== Protein composition of fresh-frozen adult rat brain [1-271 of 2717] ==

Brains from adult rats were halved, and one half was snap-frozen rather than formalin-fixed and paraffin-embedded. Whole-tissue digests of the frozen halves were measured by data-independent acquisition mass spectrometry. This page ranks the proteins detected in fresh-frozen brain.

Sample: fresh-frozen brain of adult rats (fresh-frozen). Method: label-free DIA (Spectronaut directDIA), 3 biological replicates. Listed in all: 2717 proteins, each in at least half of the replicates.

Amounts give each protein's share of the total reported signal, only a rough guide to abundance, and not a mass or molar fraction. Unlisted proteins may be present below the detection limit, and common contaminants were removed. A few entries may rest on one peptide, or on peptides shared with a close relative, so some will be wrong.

Actin, cytoplasmic 1 (Actb) [P60711]: 1.7%; Hemoglobin alpha, adult chain 3 (Hba-a1) [A0A0A0MP82]: 1.2%; Tubulin alpha-1A chain (Tuba1a) [P68370]: 1.1%; Hemoglobin subunit beta-1 (Hbb) [P02091]: 1.1%; 2',3'-cyclic-nucleotide 3'-phosphodiesterase (Cnp) [P13233]: 1%; Myelin basic protein (Mbp) [P02688]: 1%; Tubulin beta-5 chain (Tubb5) [P69897]: 1%; 14-3-3 protein eta (Ywhah) [P68511]: 0.98%; Histone H4 (H4c2) [P62804]: 0.91%; ATP synthase F(1) complex subunit alpha, mitochondrial (Atp5f1a) [P15999]: 0.89%; Tubulin beta chain (Tubb1) [M0R8B6]: 0.87%; Glyceraldehyde-3-phosphate dehydrogenase (Gapdh) [P04797]: 0.77%; ADP/ATP translocase 2 (Slc25a5) [Q09073]: 0.71%; Histone H2B (ENSRNOG00000068034) [A0A0G2JXI9]: 0.68%; Myelin proteolipid protein (Plp1) [P60203]: 0.67%; Histone H2A.J (H2aj/H2ac25) [A9UMV8]: 0.67%; Creatine kinase B-type (Ckb) [P07335]: 0.64%; L-lactate dehydrogenase B chain (Ldhb) [P42123]: 0.63%; Sodium/potassium-transporting ATPase subunit beta-1 (Atp1b1) [P07340]: 0.61%; Dihydropyrimidinase-related protein 2 (Dpysl2) [A0A8I6ANE0]: 0.6%; Tubulin beta-4B chain (Tubb4b) [Q6P9T8]: 0.59%; Malate dehydrogenase, cytoplasmic (Mdh1) [O88989]: 0.57%; Pyruvate kinase PKM (Pkm) [P11980]: 0.54%; Heat shock cognate 71 kDa protein (Hspa8) [P63018]: 0.52%; Histone H3.3 (H3-3b) [P84245]: 0.49%; ADP/ATP translocase 1 (Slc25a4) [Q05962]: 0.47%; ATP synthase F(1) complex catalytic subunit beta, mitochondrial (Atp5f1b) [P10719]: 0.45%; Dihydrolipoyllysine-residue acetyltransferase component of pyruvate dehydrogenase complex, mitochondrial (Dlat) [P08461]: 0.44%; Phosphoglycerate kinase 1 (Pgk1) [P16617]: 0.42%; Fructose-bisphosphate aldolase (Aldoart2) [Q6AY07]: 0.41%.
Alpha-enolase (Eno1) [P04764]: 0.41%; Fructose-bisphosphate aldolase A (Aldoa) [P05065]: 0.4%; Peptidyl-prolyl cis-trans isomerase A (Ppia) [P10111]: 0.39%; Protein S100-B (S100b) [P04631]: 0.36%; Cytochrome c oxidase subunit 4 isoform 1, mitochondrial (Cox4i1) [P10888]: 0.35%; L-lactate dehydrogenase A chain (Ldha) [P04642]: 0.35%; Histone H1.5 (H1-5) [D3ZBN0]: 0.35%; Aconitate hydratase, mitochondrial (Aco2) [Q9ER34]: 0.34%; Guanine nucleotide-binding protein G(o) subunit alpha (Gnao1) [P59215]: 0.33%; 10 kDa heat shock protein, mitochondrial (Hspe1) [P26772]: 0.33%; Tubulin beta-3 chain (Tubb3) [Q4QRB4]: 0.32%; H1.2 linker histone, cluster member (H1f2) [A0A0G2K654]: 0.31%; Ubiquitin-ribosomal protein eS31 fusion protein (Rps27a) [P62982]: 0.31%; Heat shock protein HSP 90-beta (Hsp90ab1) [P34058]: 0.3%; Cytochrome c oxidase subunit 2 (Mt-co2) [P00406]: 0.29%; Malate dehydrogenase, mitochondrial (Mdh2) [P04636]: 0.29%; Nucleoside diphosphate kinase B (Nme2) [P19804]: 0.29%; Peroxiredoxin-2 (Prdx2) [A0A0G2JSH9]: 0.28%; Actin, beta-like 2 (Actbl2) [D3ZRN3]: 0.28%; Sodium/potassium-transporting ATPase subunit alpha-2 (Atp1a2) [P06686]: 0.27%; Ubiquitin carboxyl-terminal hydrolase isozyme L1 (Uchl1) [Q00981]: 0.27%; Tubulin alpha-4A chain (Tuba4a) [Q5XIF6]: 0.27%; Dihydropyrimidinase-related protein 1 (Crmp1) [A0A8I6A2Y7]: 0.27%; Clathrin heavy chain (Cltc) [A0A8I6AGZ0]: 0.27%; Tubulin beta-2A chain (Tubb2a) [P85108]: 0.26%; Ras-related protein Rab-3A (Rab3a) [P63012]: 0.24%; Albumin (Alb) [P02770]: 0.24%; Cofilin-1 (Cfl1) [P45592]: 0.24%; Citrate synthase (Cs) [A0A8I6GES0]: 0.24%; Neurofilament light polypeptide (Nefl) [P19527]: 0.23%.
Triosephosphate isomerase (Tpi1) [A0A8L2QAQ2]: 0.23%; Aspartate aminotransferase, mitochondrial (Got2) [P00507]: 0.23%; Visinin-like protein 1 (Vsnl1) [P62762]: 0.23%; Complexin-2 (Cplx2) [P84087]: 0.23%; Cytochrome c, somatic (Cycs) [P62898]: 0.23%; Parkinson disease protein 7 homolog (Park7) [O88767]: 0.22%; Globin a1 (Hbb-b1) [Q62669]: 0.22%; Glyceraldehyde-3-phosphate dehydrogenase (Gapdhl10) [A0A0G2K8S2]: 0.22%; Cytochrome c oxidase subunit NDUFA4 (Ndufa4) [F7FN80]: 0.22%; Aspartate aminotransferase, cytoplasmic (Got1) [P13221]: 0.22%; Pyruvate dehydrogenase E1 component subunit alpha (Pdha1) [A0A0G2JW90]: 0.21%; Peroxiredoxin-1 (Prdx1) [Q63716]: 0.21%; Fructose-bisphosphate aldolase C (Aldoc) [P09117]: 0.2%; Cytochrome c oxidase subunit 5B, mitochondrial (Cox5b) [P12075]: 0.2%; Dynamin-1 (Dnm1) [P21575]: 0.2%; ENSRNOG00000069655 [A0A8I6AD02]: 0.2%; Guanine nucleotide-binding protein G(I)/G(S)/G(T) subunit beta-1 (Gnb1) [P54311]: 0.19%; Ras-related C3 botulinum toxin substrate 1 (Rac1) [Q6RUV5]: 0.19%; Non-selective voltage-gated ion channel VDAC1 (Vdac1) [Q9Z2L0]: 0.19%; Spectrin alpha chain, non-erythrocytic 1 (Sptan1) [P16086]: 0.19%; Glutamine synthetase (Glul) [P09606]: 0.19%; Peroxiredoxin-5, mitochondrial (Prdx5) [Q9R063]: 0.19%; Heat shock protein HSP 90-alpha (Hsp90aa1) [P82995]: 0.18%; Carbonic anhydrase 2 (Ca2) [P27139]: 0.18%; Beta-synuclein (Sncb) [Q63754]: 0.18%; ATP synthase F(1) complex subunit gamma, mitochondrial (Atp5f1c) [P35435]: 0.18%; ADP-ribosylation factor 3 (Arf3/Arf1) [P61206]: 0.18%; Syntaxin-binding protein 1 (Stxbp1) [P61765]: 0.18%; Dihydrolipoyl dehydrogenase, mitochondrial (Dld) [Q6P6R2]: 0.18%; Alpha-synuclein (Snca) [P37377]: 0.17%.
Protein phosphatase 3 catalytic subunit alpha (Ppp3ca) [P63329]: 0.17%; Sodium/potassium-transporting ATPase subunit alpha-1 (Atp1a1) [P06685]: 0.17%; Transketolase (Tkt) [P50137]: 0.17%; Non-selective voltage-gated ion channel VDAC2 (Vdac2) [P81155]: 0.17%; Dihydrolipoyllysine-residue succinyltransferase component of 2-oxoglutarate dehydrogenase complex, mitochondrial (Dlst) [Q01205]: 0.17%; ENSRNOG00000066942 [A0A8I6A8X0]: 0.17%; Sodium/potassium-transporting ATPase subunit beta (Atp1b2) [Q5M9H4]: 0.17%; Peroxiredoxin-6 (Prdx6) [O35244]: 0.16%; Inositol 1,4,5-trisphosphate-gated calcium channel ITPR1 (Itpr1) [P29994]: 0.16%; V-type proton ATPase catalytic subunit A (Atp6v1a) [D4A133]: 0.16%; Glutamate dehydrogenase 1, mitochondrial (Glud1) [P10860]: 0.16%; Macrophage migration inhibitory factor (Mif) [P30904]: 0.16%; 14-3-3 protein epsilon (Ywhae) [P62260]: 0.16%; hexokinase (Hk1) [A0A8I6AJ28]: 0.16%; Cytochrome b-c1 complex subunit 1, mitochondrial (Uqcrc1) [Q68FY0]: 0.15%; Tyrosine-protein phosphatase non-receptor type substrate 1 (Sirpa) [P97710]: 0.15%; Cytochrome c-1 (Cyc1) [D3ZFQ8]: 0.15%; Microtubule-associated protein 1 light chain 3 beta (Map1lc3b) [Q62625]: 0.15%; ATP synthase peripheral stalk subunit OSCP, mitochondrial (Atp5po) [Q06647]: 0.15%; 60 kDa heat shock protein, mitochondrial (Hspd1) [P63039]: 0.15%; Alpha-1,4 glucan phosphorylase (Pygm) [G3V8V3]: 0.15%; Calmodulin-1 (Calm1/Calm2/Calm3) [P0DP29]: 0.14%; Glucose-6-phosphate isomerase (Gpi) [Q6P6V0]: 0.14%; Phosphoglycerate mutase 1 (Pgam1) [P25113]: 0.14%; Rab GDP dissociation inhibitor beta (Gdi2) [P50399]: 0.13%; Calreticulin (Calr) [P18418]: 0.13%; Endophilin-A1 (Sh3gl2) [O35179]: 0.13%; Cytosolic acyl coenzyme A thioester hydrolase (Acot7) [Q64559]: 0.13%; Calmodulin regulator protein PCP4 (Pcp4) [P63055]: 0.13%; Glycogen phosphorylase, brain form (Pygb) [P53534]: 0.13%.
Glial fibrillary acidic protein (Gfap) [P47819]: 0.13%; Creatine kinase U-type, mitochondrial (Ckmt1) [Q5BJT9]: 0.13%; Succinate--CoA ligase [ADP-forming] subunit beta, mitochondrial (Sucla2) [F1LM47]: 0.13%; Acyl-CoA-binding protein (Dbi) [P11030]: 0.13%; Thy-1 membrane glycoprotein (Thy1) [P01830]: 0.13%; Tubb4a [B4F7C2]: 0.12%; 14-3-3 protein gamma (Ywhag) [P61983]: 0.12%; Calcium/calmodulin-dependent protein kinase type II subunit alpha (Camk2a) [P11275]: 0.12%; Cytochrome c oxidase subunit 5A, mitochondrial (Cox5a) [P11240]: 0.12%; Alpha-internexin (Ina) [P23565]: 0.12%; V-type proton ATPase subunit B, brain isoform (Atp6v1b2) [P62815]: 0.12%; Syntaxin-1B (Stx1b) [P61265]: 0.12%; Beta-enolase (Eno3) [P15429]: 0.12%; calcium/calmodulin-dependent protein kinase (Camk2b) [F1LUE2]: 0.12%; Contactin-1 (Cntn1) [Q63198]: 0.12%; Transforming protein RhoA (Rhoa) [P61589]: 0.12%; ATP synthase F(0) complex subunit f, mitochondrial (Atp5mf) [D3ZAF6]: 0.12%; Cytochrome b-c1 complex subunit 7 (Uqcrb) [B2RYS2]: 0.12%; Excitatory amino acid transporter 2 (Slc1a2) [P31596]: 0.12%; Phosphatidylethanolamine-binding protein 1 (Pebp1) [P31044]: 0.11%; Calbindin (Calb1) [P07171]: 0.11%; ATP-dependent 6-phosphofructokinase (Pfkm) [A0A0G2KBC7]: 0.11%; Cytochrome c oxidase subunit 6C-2 (Cox6c2) [P11951]: 0.11%; Spectrin beta chain (Sptbn1) [G3V6S0]: 0.11%; Calretinin (Calb2) [P47728]: 0.11%; Synapsin-2 (Syn2) [Q63537]: 0.11%; Ras-related protein Rap-1A (Rap1a) [P62836]: 0.11%; NAD-dependent protein deacetylase (Sirt2) [A0A0G2JWM2]: 0.11%; Adenosine 5'-monophosphoramidase HINT1 (Hint1) [P62959]: 0.11%; Vesicle-associated membrane protein 2 (Vamp2) [P63045]: 0.11%.
Oligodendrocyte-myelin glycoprotein (Omg) [F7EYB9]: 0.11%; Adenylate kinase isoenzyme 1 (Ak1) [P39069]: 0.11%; Isocitrate dehydrogenase [NAD] subunit alpha, mitochondrial (Idh3a) [Q99NA5]: 0.11%; Neuroplastin (Nptn) [P97546]: 0.11%; AP-2 complex subunit mu (Ap2m1) [P84092]: 0.1%; ATP synthase peripheral stalk subunit b, mitochondrial (Atp5pb) [P19511]: 0.1%; Elongation factor 2 (Eef2) [P05197]: 0.1%; Microtubule-associated protein 1B (Map1b) [P15205]: 0.1%; Synaptotagmin-1 (Syt1) [P21707]: 0.1%; Excitatory amino acid transporter 1 (Slc1a3) [P24942]: 0.1%; 14-3-3 protein zeta/delta (Ywhaz) [P63102]: 0.1%; ATP-dependent RNA helicase DDX39A (Ddx39a) [Q5U216]: 0.1%; Elongation factor 1-alpha 1 (Eef1a1) [P62630]: 0.1%; Tpm1 [A0A8J8YA57]: 0.1%; Vesicle-fusing ATPase (Nsf) [Q9QUL6]: 0.1%; Guanine nucleotide-binding protein G(I)/G(S)/G(T) subunit beta-2 (Gnb2) [P54313]: 0.1%; WD repeat-containing protein 1 (Wdr1) [Q5RKI0]: 0.099%; NADH-ubiquinone oxidoreductase 75 kDa subunit, mitochondrial (Ndufs1) [Q66HF1]: 0.098%; ATP synthase F(1) complex subunit delta, mitochondrial (Atp5f1d) [G3V7Y3]: 0.098%; Transitional endoplasmic reticulum ATPase (Vcp) [P46462]: 0.097%; Phosphoserine aminotransferase (Psat1) [A0A0G2K931]: 0.097%; Sodium/potassium-transporting ATPase subunit alpha-3 (Atp1a3) [P06687]: 0.096%; Isocitrate dehydrogenase [NAD] subunit beta, mitochondrial (Idh3B) [Q68FX0]: 0.096%; Pyruvate dehydrogenase E1 component subunit beta, mitochondrial (Pdhb) [P49432]: 0.095%; Superoxide dismutase [Mn], mitochondrial (Sod2) [P07895]: 0.094%; Brevican core protein (Bcan) [G3V8G4]: 0.094%; Ubiquitin-conjugating enzyme E2 N (Ube2n) [Q9EQX9]: 0.093%; Cytochrome b-c1 complex subunit 2, mitochondrial (Uqcrc2) [P32551]: 0.092%; Fatty acid-binding protein 5 (Fabp5) [P55053]: 0.092%; Tmpo [A0A8I6GF99]: 0.091%.
Ras-related protein Rab-3C (Rab3c) [P62824]: 0.091%; Heterogeneous nuclear ribonucleoproteins A2/B1 (Hnrnpa2b1) [F1LNF1]: 0.091%; Elongation factor Tu, mitochondrial (Tufm) [P85834]: 0.091%; Protein NDRG2 (Ndrg2) [Q8VBU2]: 0.091%; Ras-related protein Rab-11B (Rab11b) [O35509]: 0.09%; Synapsin-1 (Syn1) [P09951]: 0.09%; Glycerophosphocholine phosphodiesterase GPCPD1 (Gpcpd1) [Q80VJ4]: 0.088%; 14-3-3 protein beta/alpha (Ywhab) [P35213]: 0.088%; Lactoylglutathione lyase (Glo1) [Q6P7Q4]: 0.088%; ATP synthase F(1) complex subunit epsilon, mitochondrial (Atp5f1e) [P29418]: 0.088%; Endoplasmic reticulum chaperone BiP (Hspa5) [P06761]: 0.087%; AP-2 complex subunit beta (Ap2b1) [P62944]: 0.087%; Eukaryotic initiation factor 4A-II (Eif4a2) [Q5RKI1]: 0.087%; ATP synthase F(0) complex subunit e, mitochondrial (Atp5me) [P29419]: 0.087%; Ras-related protein Ral-A (Rala) [P63322]: 0.087%; Actin, aortic smooth muscle (Acta2) [P62738]: 0.086%; Protein disulfide-isomerase A3 (Pdia3) [P11598]: 0.086%; CDGSH iron-sulfur domain-containing protein 1 (Cisd1) [B0K020]: 0.085%; ATP binding cassette subfamily E member 1 (Abce1) [D3ZD23]: 0.084%; NADH dehydrogenase [ubiquinone] flavoprotein 2, mitochondrial (Ndufv2) [P19234]: 0.084%; Electrogenic aspartate/glutamate antiporter SLC25A12, mitochondrial (Slc25a12) [F1LX07]: 0.083%; Ornithine aminotransferase, mitochondrial (Oat) [P04182]: 0.083%; Gamma-enolase (Eno2) [P07323]: 0.083%; Myelin-associated glycoprotein (Mag) [P07722]: 0.083%; Ndufc2 [Q5PQZ9]: 0.082%; Sodium- and chloride-dependent GABA transporter 3 (Slc6a11) [P31647]: 0.081%; Adenosylhomocysteinase-like 1 (Ahcyl1) [A0A8L2UQN5]: 0.081%; Mitogen-activated protein kinase 1 (Mapk1) [P63086]: 0.081%; CD9 antigen (Cd9) [P40241]: 0.08%; Profilin-2 (Pfn2) [Q9EPC6]: 0.08%.
ATPase H+ transporting V1 subunit E1 (Atp6v1e1) [A0A8I6B3W0]: 0.08%; Superoxide dismutase [Cu-Zn] (Sod1) [P07632]: 0.08%; Guanine nucleotide-binding protein subunit gamma (Gng3) [G3V8K2]: 0.079%; Neuronal membrane glycoprotein M6-a (Gpm6a) [Q812E9]: 0.078%; Myc box-dependent-interacting protein 1 (Bin1) [O08839]: 0.077%; Hydroxymethylglutaryl-CoA synthase, cytoplasmic (Hmgcs1) [P17425]: 0.077%; AP-2 complex subunit alpha-2 (Ap2a2) [P18484]: 0.077%; Actin-related protein 2/3 complex subunit 4 (Arpc4) [A0A8I6ALX8]: 0.077%; Hnrnpk [F8WG62]: 0.077%; Tubb6 [A0A8I5ZT08]: 0.077%; Ras-related protein Rab-7a (Rab7a) [P09527]: 0.076%; Vimentin (Vim) [P31000]: 0.076%; Sarcoplasmic/endoplasmic reticulum calcium ATPase 1 (Atp2a1) [Q64578]: 0.076%; Serotransferrin (Tf) [P12346]: 0.076%; Mitochondrial 2-oxoglutarate/malate carrier protein (Slc25a11) [G3V6H5]: 0.076%; small monomeric GTPase (Rab5a) [A0A8I5ZS76]: 0.076%; Peptidyl-prolyl cis-trans isomerase FKBP1A (Fkbp1a) [Q62658]: 0.076%; Dihydropteridine reductase (Qdpr) [P11348]: 0.075%; Keratin, type II cytoskeletal 8 (Krt8) [Q10758]: 0.075%; Microtubule-associated protein RP/EB family member 3 (Mapre3) [Q5XIT1]: 0.075%; Prohibitin-2 (Phb2) [Q5XIH7]: 0.074%; Stathmin (Stmn1) [P13668]: 0.073%; Electrogenic sodium bicarbonate cotransporter 1 (Slc4a4) [Q9JI66]: 0.072%; Cytochrome b-c1 complex subunit Rieske, mitochondrial (Uqcrfs1) [P20788]: 0.072%; Adenosylhomocysteinase (Ahcy) [P10760]: 0.072%; Annexin (Anxa6) [A0A8I6G4G4]: 0.072%; Hyaluronan and proteoglycan link protein 1 (Hapln1) [P03994]: 0.072%; Rho GDP-dissociation inhibitor 1 (Arhgdia) [Q5XI73]: 0.072%; NADH dehydrogenase [ubiquinone] flavoprotein 1, mitochondrial (Ndufv1) [Q5XIH3]: 0.072%; Ubiquitin conjugating enzyme E2 V1 (Ube2v1) [A0A8I5ZLF5]: 0.071%.
Thioredoxin-dependent peroxide reductase, mitochondrial (Prdx3) [A0A8I5ZMG4]: 0.071%; Destrin (Dstn) [Q7M0E3]: 0.071%; Succinate dehydrogenase [ubiquinone] iron-sulfur subunit, mitochondrial (Sdhb) [P21913]: 0.071%; NADH dehydrogenase [ubiquinone] 1 alpha subcomplex subunit 13 (Ndufa13) [F1LZC5]: 0.07%; Neural cell adhesion molecule 1 (Ncam1) [P13596]: 0.07%; Nipsnap homolog 1 (Nipsnap1) [A0A8I5ZW49]: 0.07%; Neuron-specific calcium-binding protein hippocalcin (Hpca) [P84076]: 0.07%; Cytochrome c oxidase subunit 5A, mitochondrial (LOC100361008) [A0A8I6A0L0]: 0.07%; Parathymosin (Ptms) [P04550]: 0.07%; Spectrin beta chain, non-erythrocytic 2 (Sptbn2) [Q9QWN8]: 0.07%; Histone H2A.Z (H2az1) [P0C0S7]: 0.069%; Clathrin light chain A (Clta) [P08081]: 0.069%; DNA repair protein RAD50 (Rad50) [Q9JIL8]: 0.069%; Versican core protein (Vcan) [Q9ERB4]: 0.069%; Large ribosomal subunit protein eL6 (Rpl6) [P21533]: 0.069%; Uncharacterized protein (LOC500846) [F7FJ68]: 0.068%; Microtubule-associated protein (Mapt) [D3ZKD9]: 0.068%; ATP-binding cassette sub-family B member 6 (Abcb6) [O70595]: 0.067%; Heat shock protein 75 kDa, mitochondrial (Trap1) [Q5XHZ0]: 0.067%; NADH dehydrogenase [ubiquinone] iron-sulfur protein 3, mitochondrial (Ndufs3) [A0A8I6ADT5]: 0.066%; Hippocalcin-like protein 1 (Hpcal1) [P62749]: 0.066%; Pyruvate carboxylase, mitochondrial (Pc) [P52873]: 0.066%; Prohibitin 1 (Phb1) [P67779]: 0.066%; Eukaryotic translation initiation factor 5A-1 (Eif5a) [Q3T1J1]: 0.065%; Heat shock 70 kDa protein 1-like (Hspa1l) [P55063]: 0.065%; Small ribosomal subunit protein uS3 (Rps3) [P62909]: 0.065%; Neurofilament heavy chain (Nefh) [A0A8I6APA7]: 0.065%; Neurochondrin (Ncdn) [O35095]: 0.065%; F-actin-capping protein subunit beta (Capzb) [Q5XI32]: 0.065%; Large ribosomal subunit protein eL8 (Rpl7a) [P62425]: 0.065%.
Non-selective voltage-gated ion channel VDAC3 (Vdac3) [Q9R1Z0]: 0.065%.

Myelin components (myelin basic protein, CNPase, proteolipid protein) rank high alongside tubulins, brain creatine kinase, 14-3-3 eta and CRMP2 (Dpysl2), reflecting white matter and neuronal cytoskeleton. Hemoglobin chains near the top come from blood in the tissue.